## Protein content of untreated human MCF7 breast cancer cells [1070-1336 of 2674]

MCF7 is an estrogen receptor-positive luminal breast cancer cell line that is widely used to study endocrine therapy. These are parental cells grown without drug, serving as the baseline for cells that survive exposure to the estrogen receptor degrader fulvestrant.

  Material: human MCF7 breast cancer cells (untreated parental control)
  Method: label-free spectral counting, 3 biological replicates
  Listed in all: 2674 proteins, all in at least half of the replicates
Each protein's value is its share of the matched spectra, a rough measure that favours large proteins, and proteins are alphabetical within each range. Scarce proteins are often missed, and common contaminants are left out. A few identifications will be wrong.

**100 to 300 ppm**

| gene | accession | description |
| --- | --- | --- |
| AAMP | Q13685 | Angio-associated migratory cell protein |
| ABAT | P80404 | 4-aminobutyrate aminotransferase, mitochondrial |
| ACAA2 | P42765 | 3-ketoacyl-CoA thiolase, mitochondrial |
| ACAD9 | Q9H845 | Complex I assembly factor ACAD9, mitochondrial |
| ACBD3 | Q9H3P7 | Golgi resident protein GCP60 |
| ACBD5 | Q5T8D3 | Acyl-CoA-binding domain-containing protein 5 |
| ACP1 | P24666 | Low molecular weight phosphotyrosine protein phosphatase |
| ADRM1 | Q16186 | Proteasomal ubiquitin receptor ADRM1 |
| AHSA1 | O95433 | Activator of 90 kDa heat shock protein ATPase homolog 1 |
| AKAP1 | Q92667 | A-kinase anchor protein 1, mitochondrial |
| AP2A1 | O95782 | AP-2 complex subunit alpha-1 |
| AP3S1 | Q92572 | AP-3 complex subunit sigma-1 |
| API5 | Q9BZZ5 | Apoptosis inhibitor 5 |
| ARCN1 | P48444 | Coatomer subunit delta |
| ARFGAP1 | Q8N6T3 | ADP-ribosylation factor GTPase-activating protein 1 |
| ARFGEF3 | Q5TH69 | Brefeldin A-inhibited guanine nucleotide-exchange protein 3 |
| ARFIP1 | P53367 | Arfaptin-1 |
| ARL8A | Q96BM9 | ADP-ribosylation factor-like protein 8A |
| ARMT1 | Q9H993 | Damage-control phosphatase ARMT1 |
| ARPC3 | O15145 | Actin-related protein 2/3 complex subunit 3 |
| ARPC4 | P59998 | Actin-related protein 2/3 complex subunit 4 |
| ARPP19 | P56211 | cAMP-regulated phosphoprotein 19 |
| ATP1B1 | P05026 | Sodium/potassium-transporting ATPase subunit beta-1 |
| ATP5MK | Q96IX5 | ATP synthase F(0) complex subunit k, mitochondrial |
| ATP5PB | P24539 | ATP synthase peripheral stalk subunit b, mitochondrial |
| ATP5PF | P18859 | ATP synthase peripheral stalk subunit F6, mitochondrial |
| ATP5PO | P48047 | ATP synthase peripheral stalk subunit OSCP, mitochondrial |
| ATP6AP1 | Q15904 | V-type proton ATPase subunit S1 |
| ATP6V1G1 | O75348 | V-type proton ATPase subunit G 1 |
| ATXN2 | Q99700 | Ataxin-2 |
| BAG6 | P46379 | Large proline-rich protein BAG6 |
| BIRC6 | Q9NR09 | Dual E2 ubiquitin-conjugating enzyme/E3 ubiquitin-protein ligase BIRC6 |
| BLVRA | P53004 | Biliverdin reductase A |
| BOP1 | Q14137 | Ribosome biogenesis protein BOP1 |
| BRD8 | Q9H0E9 | Bromodomain-containing protein 8 |
| BRIX1 | Q8TDN6 | Ribosome biogenesis protein BRX1 homolog |
| BTF3L4 | Q96K17 | Transcription factor BTF3 homolog 4 |
| C11orf98 | E9PRG8 | Uncharacterized protein C11orf98 |
| CARHSP1 | Q9Y2V2 | Calcium-regulated heat-stable protein 1 |
| CBX1 | P83916 | Chromobox protein homolog 1 |
| CCDC22 | O60826 | Coiled-coil domain-containing protein 22 |
| CCT6B | Q92526 | T-complex protein 1 subunit zeta-2 |
| CD81 | P60033 | CD81 antigen |
| CDKN2AIP | Q9NXV6 | CDKN2A-interacting protein |
| CDV3 | Q9UKY7 | Protein CDV3 homolog |
| CHAMP1 | Q96JM3 | Chromosome alignment-maintaining phosphoprotein 1 |
| CIRBP | Q14011 | Cold-inducible RNA-binding protein |
| CLUH | O75153 | Clustered mitochondria protein homolog |
| CMBL | Q96DG6 | Carboxymethylenebutenolidase homolog |
| CNOT1 | A5YKK6 | CCR4-NOT transcription complex subunit 1 |
| COA4 | Q9NYJ1 | Cytochrome c oxidase assembly factor 4 homolog, mitochondrial |
| COIL | P38432 | Coilin |
| COMT | P21964 | Catechol O-methyltransferase |
| COPS8 | Q99627 | COP9 signalosome complex subunit 8 |
| COPZ1 | P61923 | Coatomer subunit zeta-1 |
| CORO1A | P31146 | Coronin-1A |
| COX17 | Q14061 | Cytochrome c oxidase copper chaperone |
| COX7A2L | O14548 | Cytochrome c oxidase subunit 7A2-like, mitochondrial |
| CRYBG1 | Q9Y4K1 | Beta/gamma crystallin domain-containing protein 1 |
| CRYZ | Q08257 | Quinone oxidoreductase |
| CSTB | P04080 | Cystatin-B |
| CSTF3 | Q12996 | Cleavage stimulation factor subunit 3 |
| CTBP2 | P56545 | C-terminal-binding protein 2 |
| CTNNB1 | P35222 | Catenin beta-1 |
| CTNND1 | O60716 | Catenin delta-1 |
| CTPS1 | P17812 | CTP synthase 1 |
| CTPS2 | Q9NRF8 | CTP synthase 2 |
| CYC1 | P08574 | Cytochrome c1, heme protein, mitochondrial |
| CYRIB | Q9NUQ9 | CYFIP-related Rac1 interactor B |
| DARS1 | P14868 | Aspartate--tRNA ligase, cytoplasmic |
| DCK | P27707 | Deoxycytidine kinase |
| DCPS | Q96C86 | m7GpppX diphosphatase |
| DDAH2 | O95865 | Putative hydrolase DDAH2 |
| DERA | Q9Y315 | Deoxyribose-phosphate aldolase |
| DHRS4 | Q9BTZ2 | Dehydrogenase/reductase SDR family member 4 |
| DNAJA2 | O60884 | DnaJ homolog subfamily A member 2 |
| DNM2 | P50570 | Dynamin-2 |
| DPF2 | Q92785 | Zinc finger protein ubi-d4 |
| DPYSL2 | Q16555 | Dihydropyrimidinase-related protein 2 |
| DTYMK | P23919 | Thymidylate kinase |
| EBP | Q15125 | 3-beta-hydroxysteroid-Delta(8),Delta(7)-isomerase |
| EEF1E1 | O43324 | Eukaryotic translation elongation factor 1 epsilon-1 |
| EIF4A2 | Q14240 | Eukaryotic initiation factor 4A-II |
| EPB41 | P11171 | Protein 4.1 |
| EPS8L2 | Q9H6S3 | Epidermal growth factor receptor kinase substrate 8-like protein 2 |
| ERC1 | Q8IUD2 | ELKS/Rab6-interacting/CAST family member 1 |
| ERLIN1 | O75477 | Erlin-1 |
| ERP44 | Q9BS26 | Endoplasmic reticulum resident protein 44 |
| EXOSC6 | Q5RKV6 | Exosome complex component MTR3 |
| FABP5 | Q01469 | Fatty acid-binding protein 5 |
| FAM83H | Q6ZRV2 | Protein FAM83H |
| FAM98A | Q8NCA5 | Protein FAM98A |
| FARSA | Q9Y285 | Phenylalanine--tRNA ligase alpha subunit |
| FKBP1A | P62942 | Peptidyl-prolyl cis-trans isomerase FKBP1A |
| GATA3 | P23771 | Trans-acting T-cell-specific transcription factor GATA-3 |
| GATAD2B | Q8WXI9 | Transcriptional repressor p66-beta |
| GCC2 | Q8IWJ2 | GRIP and coiled-coil domain-containing protein 2 |
| GLYR1 | Q49A26 | Cytokine-like nuclear factor N-PAC |
| GMDS | O60547 | GDP-mannose 4,6 dehydratase |
| GMPPB | Q9Y5P6 | Mannose-1-phosphate guanylyltransferase catalytic subunit beta |
| GPHN | Q9NQX3 | Gephyrin |
| GRB2 | P62993 | Growth factor receptor-bound protein 2 |
| GRHPR | Q9UBQ7 | Glyoxylate reductase/hydroxypyruvate reductase |
| GTF2F1 | P35269 | General transcription factor IIF subunit 1 |
| GTPBP4 | Q9BZE4 | GTP-binding protein 4 |
| HARS1 | P12081 | Histidine--tRNA ligase, cytoplasmic |
| HDAC1 | Q13547 | Histone deacetylase 1 |
| HEATR6 | Q6AI08 | HEAT repeat-containing protein 6 |
| HECTD1 | Q9ULT8 | E3 ubiquitin-protein ligase HECTD1 |
| HMBS | P08397 | Porphobilinogen deaminase |
| HMGCS1 | Q01581 | Hydroxymethylglutaryl-CoA synthase, cytoplasmic |
| HMGN2 | P05204 | Non-histone chromosomal protein HMG-17 |
| HMOX2 | P30519 | Heme oxygenase 2 |
| HNRNPLL | Q8WVV9 | Heterogeneous nuclear ribonucleoprotein L-like |
| HNRNPUL1 | Q9BUJ2 | Heterogeneous nuclear ribonucleoprotein U-like protein 1 |
| HSDL2 | Q6YN16 | Hydroxysteroid dehydrogenase-like protein 2 |
| IFI35 | P80217 | Interferon-induced 35 kDa protein |
| IKBKG | Q9Y6K9 | NF-kappa-B essential modulator |
| IMPDH1 | P20839 | Inosine-5'-monophosphate dehydrogenase 1 |
| INTS3 | Q68E01 | Integrator complex subunit 3 |
| IPO9 | Q96P70 | Importin-9 |
| ISOC1 | Q96CN7 | Isochorismatase domain-containing protein 1 |
| ITPK1 | Q13572 | Inositol-tetrakisphosphate 1-kinase |
| KDM3B | Q7LBC6 | Lysine-specific demethylase 3B |
| LARP4B | Q92615 | La-related protein 4B |
| LEMD3 | Q9Y2U8 | Inner nuclear membrane protein Man1 |
| LUC7L | Q9NQ29 | Putative RNA-binding protein Luc7-like 1 |
| MAD1L1 | Q9Y6D9 | Mitotic spindle assembly checkpoint protein MAD1 |
| MAP2K1 | Q02750 | Dual specificity mitogen-activated protein kinase kinase 1 |
| MAPT | P10636 | Microtubule-associated protein tau |
| MCM4 | P33991 | DNA replication licensing factor MCM4 |
| MCM5 | P33992 | DNA replication licensing factor MCM5 |
| MCM6 | Q14566 | DNA replication licensing factor MCM6 |
| MCM7 | P33993 | DNA replication licensing factor MCM7 |
| MECP2 | P51608 | Methyl-CpG-binding protein 2 |
| MGMT | P16455 | Methylated-DNA--protein-cysteine methyltransferase |
| MPHOSPH10 | O00566 | U3 small nucleolar ribonucleoprotein protein MPP10 |
| MPP7 | Q5T2T1 | MAGUK p55 subfamily member 7 |
| MVD | P53602 | Diphosphomevalonate decarboxylase |
| MYCBP | Q99417 | c-Myc-binding protein |
| NAMPT | P43490 | Nicotinamide phosphoribosyltransferase |
| NCAPH | Q15003 | Condensin complex subunit 2 |
| NCOA3 | Q9Y6Q9 | Nuclear receptor coactivator 3 |
| NDRG1 | Q92597 | Protein NDRG1 |
| NDUFV1 | P49821 | NADH dehydrogenase [ubiquinone] flavoprotein 1, mitochondrial |
| NEDD8 | Q15843 | Ubiquitin-like protein NEDD8 |
| NELFE | P18615 | Negative elongation factor E |
| NEMF | O60524 | Ribosome quality control complex subunit NEMF |
| NHERF2 | Q15599 | Na(+)/H(+) exchange regulatory cofactor NHE-RF2 |
| NLN | Q9BYT8 | Neurolysin, mitochondrial |
| NOL3 | O60936 | Nucleolar protein 3 |
| NOP14 | P78316 | Nucleolar protein 14 |
| NOP16 | Q9Y3C1 | Nucleolar protein 16 |
| NQO1 | P15559 | NAD(P)H dehydrogenase [quinone] 1 |
| NRCAM | Q92823 | Neuronal cell adhesion molecule |
| NUDT21 | O43809 | Cleavage and polyadenylation specificity factor subunit 5 |
| NUP58 | Q9BVL2 | Nucleoporin p58/p45 |
| OAT | P04181 | Ornithine aminotransferase, mitochondrial |
| OGFR | Q9NZT2 | Opioid growth factor receptor |
| OPA1 | O60313 | Dynamin-like GTPase OPA1, mitochondrial |
| OSBP | P22059 | Oxysterol-binding protein 1 |
| OSBPL8 | Q9BZF1 | Oxysterol-binding protein-related protein 8 |
| PAPSS1 | O43252 | Bifunctional 3'-phosphoadenosine 5'-phosphosulfate synthase 1 |
| PDCD5 | O14737 | Programmed cell death protein 5 |
| PDLIM5 | Q96HC4 | PDZ and LIM domain protein 5 |
| PFDN2 | Q9UHV9 | Prefoldin subunit 2 |
| PGLS | O95336 | 6-phosphogluconolactonase |
| PGP | A6NDG6 | Glycerol-3-phosphate phosphatase |
| PHF3 | Q92576 | PHD finger protein 3 |
| PKIB | Q9C010 | cAMP-dependent protein kinase inhibitor beta |
| PLS1 | Q14651 | Plastin-1 |
| POLE3 | Q9NRF9 | DNA polymerase epsilon subunit 3 |
| PPL | O60437 | Periplakin |
| PPM1A | P35813 | Protein phosphatase 1A |
| PPP1CA | P62136 | Serine/threonine-protein phosphatase PP1-alpha catalytic subunit |
| PPP4R2 | Q9NY27 | Serine/threonine-protein phosphatase 4 regulatory subunit 2 |
| PPP6R3 | Q5H9R7 | Serine/threonine-protein phosphatase 6 regulatory subunit 3 |
| PRDX3 | P30048 | Thioredoxin-dependent peroxide reductase, mitochondrial |
| PREP | P48147 | Prolyl endopeptidase |
| PRP4K | Q13523 | Serine/threonine-protein kinase PRP4 homolog |
| PRRC2B | Q5JSZ5 | Protein PRRC2B |
| PSMB3 | P49720 | Proteasome subunit beta type-3 |
| PSMB7 | Q99436 | Proteasome subunit beta type-7 |
| PTPN1 | P18031 | Tyrosine-protein phosphatase non-receptor type 1 |
| PYCR1 | P32322 | Pyrroline-5-carboxylate reductase 1, mitochondrial |
| PYGB | P11216 | Glycogen phosphorylase, brain form |
| QARS1 | P47897 | Glutamine--tRNA ligase |
| RAB5A | P20339 | Ras-related protein Rab-5A |
| RABEP2 | Q9H5N1 | Rab GTPase-binding effector protein 2 |
| RAD21 | O60216 | Double-strand-break repair protein rad21 homolog |
| RANBP3 | Q9H6Z4 | Ran-binding protein 3 |
| RAP1B | P61224 | Ras-related protein Rap-1b |
| RBBP5 | Q15291 | Retinoblastoma-binding protein 5 |
| RBBP6 | Q7Z6E9 | E3 ubiquitin-protein ligase RBBP6 |
| RCN2 | Q14257 | Reticulocalbin-2 |
| RDH11 | Q8TC12 | Retinol dehydrogenase 11 |
| RHOT2 | Q8IXI1 | Mitochondrial Rho GTPase 2 |
| RNF114 | Q9Y508 | E3 ubiquitin-protein ligase RNF114 |
| RNF40 | O75150 | E3 ubiquitin-protein ligase BRE1B |
| RPAP3 | Q9H6T3 | RNA polymerase II-associated protein 3 |
| RPL34 | P49207 | Large ribosomal subunit protein eL34 |
| RPL35 | P42766 | Large ribosomal subunit protein uL29 |
| RPL36AL | Q969Q0 | Ribosomal protein eL42-like |
| RPL39 | P62891 | Large ribosomal subunit protein eL39 |
| RPL7L1 | Q6DKI1 | Ribosomal protein uL30-like |
| RPRD1B | Q9NQG5 | Regulation of nuclear pre-mRNA domain-containing protein 1B |
| RRP8 | O43159 | Ribosomal RNA-processing protein 8 |
| RRS1 | Q15050 | Ribosome biogenesis regulatory protein homolog |
| S100A14 | Q9HCY8 | Protein S100-A14 |
| SAMM50 | Q9Y512 | Sorting and assembly machinery component 50 homolog |
| SAP30BP | Q9UHR5 | SAP30-binding protein |
| SDHB | P21912 | Succinate dehydrogenase [ubiquinone] iron-sulfur subunit, mitochondrial |
| SDSL | Q96GA7 | Serine dehydratase-like |
| SF3B3 | Q15393 | Splicing factor 3B subunit 3 |
| SF3B4 | Q15427 | Splicing factor 3B subunit 4 |
| SHH | Q15465 | Sonic hedgehog protein |
| SHMT1 | P34896 | Serine hydroxymethyltransferase, cytosolic |
| SHMT2 | P34897 | Serine hydroxymethyltransferase, mitochondrial |
| SLC25A11 | Q02978 | Mitochondrial 2-oxoglutarate/malate carrier protein |
| SLC7A5 | Q01650 | Large neutral amino acids transporter small subunit 1 |
| SMAP | O00193 | Small acidic protein |
| SMNDC1 | O75940 | Survival of motor neuron-related-splicing factor 30 |
| SMS | P52788 | Spermine synthase |
| SNRPF | P62306 | Small nuclear ribonucleoprotein F |
| SPTBN2 | O15020 | Spectrin beta chain, non-erythrocytic 2 |
| SQSTM1 | Q13501 | Sequestosome-1 |
| SSR3 | Q9UNL2 | Translocon-associated protein subunit gamma |
| STK10 | O94804 | Serine/threonine-protein kinase 10 |
| STK24 | Q9Y6E0 | Serine/threonine-protein kinase 24 |
| STK25 | O00506 | Serine/threonine-protein kinase 25 |
| STMN1 | P16949 | Stathmin |
| STRN3 | Q13033 | Striatin-3 |
| STX7 | O15400 | Syntaxin-7 |
| SUCLG2 | Q96I99 | Succinate--CoA ligase [GDP-forming] subunit beta, mitochondrial |
| SUPT5H | O00267 | Transcription elongation factor SPT5 |
| TACC1 | O75410 | Transforming acidic coiled-coil-containing protein 1 |
| TAF4 | O00268 | Transcription initiation factor TFIID subunit 4 |
| TARDBP | Q13148 | TAR DNA-binding protein 43 |
| TATDN1 | Q6P1N9 | Deoxyribonuclease TATDN1 |
| TLE3 | Q04726 | Transducin-like enhancer protein 3 |
| TLN2 | Q9Y4G6 | Talin-2 |
| TMEM205 | Q6UW68 | Transmembrane protein 205 |
| TMSB10 | P63313 | Thymosin beta-10 |
| TOMM22 | Q9NS69 | Mitochondrial import receptor subunit TOM22 homolog |
| TRIP11 | Q15643 | Thyroid receptor-interacting protein 11 |
| TRIR | Q9BQ61 | Telomerase RNA component interacting RNase |
| TSPYL5 | Q86VY4 | Testis-specific Y-encoded-like protein 5 |
| TUBB6 | Q9BUF5 | Tubulin beta-6 chain |
| TXNL1 | O43396 | Thioredoxin-like protein 1 |
| TXNRD1 | Q16881 | Thioredoxin reductase 1, cytoplasmic |
| UBR4 | Q5T4S7 | E3 ubiquitin-protein ligase UBR4 |
| UBXN4 | Q92575 | UBX domain-containing protein 4 |
| UFD1 | Q92890 | Ubiquitin recognition factor in ER-associated degradation protein 1 |
| UQCRH | P07919 | Cytochrome b-c1 complex subunit 6, mitochondrial |
| USP7 | Q93009 | Ubiquitin carboxyl-terminal hydrolase 7 |
| VASP | P50552 | Vasodilator-stimulated phosphoprotein |
| VTA1 | Q9NP79 | Vacuolar protein sorting-associated protein VTA1 homolog |
| WBP11 | Q9Y2W2 | WW domain-binding protein 11 |
| WDHD1 | O75717 | WD repeat and HMG-box DNA-binding protein 1 |
| WDR5 | P61964 | WD repeat-containing protein 5 |
| WFS1 | O76024 | Wolframin |
| XPNPEP1 | Q9NQW7 | Xaa-Pro aminopeptidase 1 |
| XPOT | O43592 | Exportin-T |
| YBX2 | Q9Y2T7 | Y-box-binding protein 2 |
| YY1 | P25490 | Transcriptional repressor protein YY1 |
| ZC3H18 | Q86VM9 | Zinc finger CCCH domain-containing protein 18 |
| ZRANB2 | O95218 | Zinc finger Ran-binding domain-containing protein 2 |